== bcsC, Cellulose synthase operon protein C, Escherichia coli [P37650] ==

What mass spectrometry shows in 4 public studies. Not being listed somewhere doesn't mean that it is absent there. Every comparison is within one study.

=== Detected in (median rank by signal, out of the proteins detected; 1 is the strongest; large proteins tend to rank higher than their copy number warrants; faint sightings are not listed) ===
• biofilm; rank 1200 of 2500 (1 study)

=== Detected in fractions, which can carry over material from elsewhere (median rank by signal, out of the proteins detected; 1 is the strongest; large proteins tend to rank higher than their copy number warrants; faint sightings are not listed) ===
• cultured cells, membrane vesicles; rank 160 of 1500 (1 study)
• cultured cells, membrane vesicles, gradient fraction 10; rank 140 of 1100 (1 study)
• cultured cells, membrane vesicles, gradient fraction 8; rank 230 of 2000 (1 study)
• cultured cells, membrane vesicles, gradient fraction 11; rank 290 of 1900 (1 study)
• cultured cells, membrane vesicles, gradient fraction 7; rank 350 of 2000 (1 study)
• cultured cells, membranes; rank 480 of 2000 (1 study)
• cultured cells, membrane vesicles, gradient fraction 6; rank 510 of 2000 (1 study)

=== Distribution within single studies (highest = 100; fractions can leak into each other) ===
• fractions of cultured cells: membrane vesicles 100, membrane vesicles, gradient fraction 10 91, membrane vesicles, gradient fraction 8 86, membrane vesicles, gradient fraction 11 67, down to membrane vesicles, gradient fraction 3 13

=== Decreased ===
• Escherichia coli K-12 MG1655 cells grown in Gutnick minimal medium and nitrogen-starved for 24 h; hfq deletion vs wild type: 1.3× (n=3)
• Escherichia coli ATCC 25922 grown to early stationary phase in Mueller-Hinton broth; nitroxoline-resistant mutant M1 vs wild type: 1.6× (n=4)
• Escherichia coli ATCC 25922 grown to early stationary phase in Mueller-Hinton broth; nitroxoline-resistant mutant M7 vs wild type: 1.8× (n=4)